## Chlamydomonas reinhardtii CHLRE_02g077550v5 – Pherophorin domain-containing protein

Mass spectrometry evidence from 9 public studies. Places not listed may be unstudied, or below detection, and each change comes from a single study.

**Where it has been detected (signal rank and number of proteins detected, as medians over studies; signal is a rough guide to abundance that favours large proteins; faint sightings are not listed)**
* cultured cells	#1600 of 3200 (8 studies, middle half 1000 to 1900)

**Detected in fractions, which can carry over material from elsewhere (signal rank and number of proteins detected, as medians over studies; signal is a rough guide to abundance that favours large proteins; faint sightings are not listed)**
* cultured cells, extracellular vesicles	#86 of 1400 (1 study)

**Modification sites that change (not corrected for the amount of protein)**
* S780 phosphorylation (CHLRE_02g077550v5): Chlamydomonas reinhardtii cells | PetD ΔN vs wild type | quantified only in PetD ΔN (n=4)